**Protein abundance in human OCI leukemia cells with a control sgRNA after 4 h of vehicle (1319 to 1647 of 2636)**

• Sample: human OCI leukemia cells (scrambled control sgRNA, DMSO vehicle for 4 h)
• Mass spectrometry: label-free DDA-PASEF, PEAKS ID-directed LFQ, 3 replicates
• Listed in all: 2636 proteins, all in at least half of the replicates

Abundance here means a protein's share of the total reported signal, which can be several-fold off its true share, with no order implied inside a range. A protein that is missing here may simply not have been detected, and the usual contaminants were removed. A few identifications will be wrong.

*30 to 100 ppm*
symbol,accession
ABHD10,Q9NUJ1
ACAP2,Q15057
ACTR1A,P61163
ACTR1B,P42025
ADISSP,Q9GZN8
ADSL,P30566
AHCYL1,O43865
ANPEP,P15144
AP2S1,P53680
AP3B1,O00203
AP3S1,Q92572
ARHGAP1,Q07960
ARHGAP15,Q53QZ3
ARHGAP17,Q68EM7
ARHGEF7,Q14155
ARL1,P40616
ATAD3B,Q5T9A4
ATP1A3,P13637
ATP1B3,P54709
ATP5MF,P56134
ATP6V1C1,P21283
BACC1,Q8IXM2
BCCIP,Q9P287
BLM,P54132
BPNT2,Q9NX62
BRD4,O60885
BTAF1,O14981
BUD31,P41223
BYSL,Q13895
BZW1,Q7L1Q6
CAPNS1,P04632
CARS1,P49589
CBFB,Q13951
CBR1,P16152
CCDC124,Q96CT7
CCDC9,Q9Y3X0
CCNA2,P20248
CDC20,Q12834
CDK1,P06493
CDK2,P24941
CDK6,Q00534
CENPH,Q9H3R5
CGGBP1,Q9UFW8
CHAF1B,Q13112
CHI3L1,P36222
CHMP1A,Q9HD42
CHMP2A,O43633
CHMP5,Q9NZZ3
CIAO2B,Q9Y3D0
CIRBP,Q14011
CLTB,P09497
CNOT1,A5YKK6
CNPY3,Q9BT09
COA6,Q5JTJ3
COA7,Q96BR5
COASY,Q13057
COMMD9,Q9P000
COX7C,P15954
CPOX,P36551
CPSF2,Q9P2I0
CPSF3,Q9UKF6
CRIPT,Q9P021
CSNK2A2,P19784
CTCF,P49711
CTNNBL1,Q8WYA6
CUL2,Q13617
CUL4B,Q13620
CUTA,O60888
CYFIP1,Q7L576
DCPS,Q96C86
DCTN1,Q14203
DCTN4,Q9UJW0
DDX10,Q13206
DDX47,Q9H0S4
DFFA,O00273
DLAT,P10515
DLGAP5,Q15398
DPP3,Q9NY33
DTL,Q9NZJ0
DYNLL2,Q96FJ2
ECPAS,Q5VYK3
EEA1,Q15075
EIF3F,O00303
ELAC2,Q9BQ52
ELP1,O95163
EPS15L1,Q9UBC2
ERO1A,Q96HE7
ESF1,Q9H501
ESYT1,Q9BSJ8
EXOSC2,Q13868
FAM114A2,Q9NRY5
FAM120A,Q9NZB2
FAM98B,Q52LJ0
FIP1L1,Q6UN15
FKBP15,Q5T1M5
FLOT2,Q14254
G3BP2,Q9UN86
GABARAP,O95166
GALK2,Q01415
GATAD2A,Q86YP4
GATAD2B,Q8WXI9
GCLM,P48507
GEMIN4,P57678
GFI1,Q99684
GGCT,O75223
GLA,P06280
GMPR2,Q9P2T1
GNG10,P50151
GNPNAT1,Q96EK6
GOLGA8O,A6NCC3
GON7,Q9BXV9
GOT2,P00505
GPALPP1,Q8IXQ4
GRB2,P62993
GSPT2,Q8IYD1
GSTK1,Q9Y2Q3
H3C1,P68431
HADHB,P55084
HBS1L,Q9Y450
HDDC3,Q8N4P3
HGS,O14964
HIRIP3,Q9BW71
HMGCL,P35914
HSDL2,Q6YN16
HSP90AA5P,Q58FG0
HSP90B2P,Q58FF3
HSPB1,P04792
HSPBP1,Q9NZL4
HTATIP2,Q9BUP3
IDH3G,P51553
IL18,Q14116
INF2,Q27J81
IPO4,Q8TEX9
IPO9,Q96P70
ITGB1,P05556
JPT2,Q9H910
KIFC1,Q9BW19
KLC1,Q07866
KPNA4,O00629
LARP1,Q6PKG0
LARP7,Q4G0J3
LPXN,O60711
LSM14B,Q9BX40
LTV1,Q96GA3
LYN,P07948
LZTFL1,Q9NQ48
MACROD1,Q9BQ69
MAP1S,Q66K74
MCCC1,Q96RQ3
MCCC2,Q9HCC0
MFAP1,P55081
MIS18A,Q9NYP9
MIX23,Q4VC31
MOB1A,Q9H8S9
MRM3,Q9HC36
MRPL1,Q9BYD6
MRPL32,Q9BYC8
MRPL39,Q9NYK5
MRPL46,Q9H2W6
MRPL54,Q6P161
MRPS27,Q92552
MT1F,P04733
MTAP,Q13126
MTDH,Q86UE4
MTHFD2,P13995
MYBBP1A,Q9BQG0
MYDGF,Q969H8
MYO18A,Q92614
NABP2,Q9BQ15
NAGA,P17050
NAPG,Q99747
NCAPD2,Q15021
NDUFA10,O95299
NDUFA5,Q16718
NEK7,Q8TDX7
NIP7,Q9Y221
NIPSNAP2,O75323
NISCH,Q9Y2I1
NLN,Q9BYT8
NNT,Q13423
NOL9,Q5SY16
NOMO2,Q5JPE7
NRAS,P01111
NRBP1,Q9UHY1
NTPCR,Q9BSD7
NUF2,Q9BZD4
NUP88,Q99567
NUP93,Q8N1F7
OSTF1,Q92882
OXSR1,O95747
P4HA1,P13674
PAAF1,Q9BRP4
PACSIN3,Q9UKS6
PBDC1,Q9BVG4
PDK1,Q15118
PDLIM7,Q9NR12
PDS5B,Q9NTI5
PES1,O00541
PGAM5,Q96HS1
PGK2,P07205
PHPT1,Q9NRX4
PIK3R1,P27986
PLCG1,P19174
PNPT1,Q8TCS8
POLR1A,O95602
POLR1C,O15160
POLR1E,Q9GZS1
POLR2B,P30876
PPA2,Q9H2U2
PPIF,P30405
PPP1R8,Q12972
PQBP1,O60828
PRC1,O43663
PRKACA,P17612
PRKACB,P22694
PRKAR1A,P10644
PRPS2,P11908
PSMD1,Q99460
PSMD14,O00487
PSPC1,Q8WXF1
PYM1,Q9BRP8
RAB1C,Q92928
RAB44,Q7Z6P3
RAC2,P15153
RAC3,P60763
RAD18,Q9NS91
RAD50,Q92878
RANBP3,Q9H6Z4
RASA3,Q14644
RBM10,P98175
RBM12,Q9NTZ6
RBM34,P42696
RGS10,O43665
RNPEP,Q9H4A4
RPL36A,P83881
RPL3L,Q92901
RRP8,O43159
RRS1,Q15050
SAE1,Q9UBE0
SAFB,Q15424
SAR1A,Q9NR31
SBNO1,A3KN83
SDF2,Q99470
SEC11A,P67812
SEC23B,Q15437
SEPTIN6,Q14141
SERPINB1,P30740
SERPINB2,P05120
SFXN1,Q9H9B4
SIN3A,Q96ST3
SKA1,Q96BD8
SLC16A1,P53985
SLC1A5,Q15758
SLC25A13,Q9UJS0
SLC25A24,Q6NUK1
SLX9,Q9NSI2
SMARCA1,P28370
SMARCAD1,Q9H4L7
SMARCC2,Q8TAQ2
SMNDC1,O75940
SMU1,Q2TAY7
SNRPD1,P62314
SNX3,O60493
SP1,P08047
SPTBN1,Q01082
SRPK2,P78362
SRSF11,Q05519
SSBP2,P81877
SSBP3,Q9BWW4
STAT1,P42224
STAU2,Q9NUL3
STOM,P27105
SUMO1,P63165
SUMO2,P61956
SUN2,Q9UH99
SYAP1,Q96A49
SYF2,O95926
TAF15,Q92804
TAOK3,Q9H2K8
TBP,P20226
TMOD3,Q9NYL9
TP53RK,Q96S44
TPD52,P55327
TRMT6,Q9UJA5
TRNT1,Q96Q11
TSR1,Q2NL82
UAP1,Q16222
UBA3,Q8TBC4
UBA6,A0AVT1
UBLCP1,Q8WVY7
UBR4,Q5T4S7
UBTF,P17480
UCHL3,P15374
UCK2,Q9BZX2
UFM1,P61960
USP10,Q14694
USP11,P51784
USP16,Q9Y5T5
USP4,Q13107
USP48,Q86UV5
UTP14C,Q5TAP6
UTP18,Q9Y5J1
UXT,Q9UBK9
VARS1,P26640
VPS4B,O75351
WARS1,P23381
WASF2,Q9Y6W5
WDR33,Q9C0J8
WDR74,Q6RFH5
YTHDF3,Q7Z739
ZFP36L2,P47974
ZMYND8,Q9ULU4
ZNF787,Q6DD87
ZRANB2,O95218

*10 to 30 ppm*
gene,accession
ACTL6A,O96019
ANKRD28,O15084
DDX20,Q9UHI6
NADK,O95544
PACSIN2,Q9UNF0
PAPSS1,O43252
PPHLN1,Q8NEY8
REXO2,Q9Y3B8
RP2,O75695
RPRD2,Q5VT52
SPAST,Q9UBP0
SRPRB,Q9Y5M8
STK24,Q9Y6E0
TGFB1,P01137
ZC3H18,Q86VM9